Sus scrofa Retinoic acid receptor responder 1 (RARRES1)

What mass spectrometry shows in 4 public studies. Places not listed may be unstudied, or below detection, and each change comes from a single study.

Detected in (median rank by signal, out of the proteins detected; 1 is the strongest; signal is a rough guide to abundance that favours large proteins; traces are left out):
- sperm — #710 of 1800 (1 study)
- sperm — #720 of 1700 (1 study)
- granulosa cells — #1200 of 3700 (2 studies, 980 to 1300)